Cd82, CD82 antigen in Rattus norvegicus [O70352]

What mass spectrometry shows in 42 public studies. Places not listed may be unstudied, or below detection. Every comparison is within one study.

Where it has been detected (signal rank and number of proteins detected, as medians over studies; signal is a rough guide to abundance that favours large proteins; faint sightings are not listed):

* blood  no. 210 of 1400 (1 study)
* submandibular gland  no. 620 of 4700 (1 study)
* intestinal fluid  no. 220 of 480 (1 study)
* glomerulus  no. 1300 of 6200 (1 study)
* urine  no. 710 of 1900 (1 study)
* spinal cord  no. 1300 of 5500 (4 studies, 570 to 2700)
* kidney tubules  no. 1500 of 5900 (1 study)
* trigeminal ganglion  no. 1400 of 4800 (1 study)
* lateral septum  no. 1300 of 3800 (1 study)
* kidney  no. 2100 of 7600 (2 studies, 1300 to 2900)
* cultured neuronal cells  no. 2100 of 6300 (1 study)
* neocortex  no. 1600 of 3300 (1 study)
* nucleus accumbens  no. 2100 of 5900 (2 studies, 1500 to 2700)
* cerebellar white matter  no. 2100 of 4900 (1 study)
* brain  no. 1800 of 3500 (5 studies, 1300 to 3200)
* hippocampus  no. 2400 of 5200 (6 studies, 1200 to 4300)
* cardiomyocytes  no. 2200 of 4000 (1 study)
* INS-1 cells  no. 2600 of 5000 (1 study)
* liver  no. 2300 of 3500 (5 studies, 1400 to 3100)
* frontal cortex  no. 3400 of 5800 (2 studies, 2900 to 3800)
* neurointermediate lobe of pituitary  no. 4000 of 7400 (2 studies, 3800 to 4100)
* NR8383 cells  no. 3800 of 6000 (1 study)
* bone marrow mesenchymal stromal cells  no. 4400 of 7300 (1 study)
* INS-1E cells  no. 5700 of 10000 (1 study)
* heart  no. 4600 of 6700 (1 study)

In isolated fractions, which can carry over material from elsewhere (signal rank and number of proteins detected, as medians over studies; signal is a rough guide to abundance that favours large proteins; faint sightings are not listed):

* C6 cells, extracellular vesicles  no. 31 of 140 (1 study)
* L6 myoblasts, membranes  no. 270 of 6200 (1 study)
* cultured neuronal cells, culture medium  no. 680 of 2900 (1 study)

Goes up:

* angiotumoroid (tumor cells plus microvascular fragments) vs tumor cell spheroid [angiotumoroids of primary rat breast tumor cells co-cultured with adipose-derived microvascular fragments in low-attachment culture vs spheroids of primary rat breast tumor cells grown in low-attachment culture]: 1.6-fold (n=4)
* iE-DAP (24 h) vs untreated [rat alveolar macrophage NR8383 cells]: 1.6-fold (n=4)

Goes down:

* NHE6 knockout vs wild type [hippocampus of 8.5-month-old male rats]: 2.3-fold (n=7)
* 3 days of differentiation vs undifferentiated myoblasts [membrane-enriched fraction of rat L6 myoblast cell line differentiated into myotubes]: 2.5-fold (n=3)
* 7-day myotubes vs undifferentiated myoblasts [membrane-enriched fraction of rat L6 myoblast cell line differentiated into myotubes]: 3.8-fold (n=3)

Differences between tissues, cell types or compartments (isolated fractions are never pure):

* cytoplasm vs total lysate [Rattus norvegicus INS-1E cells]: 10-fold lower (n=3)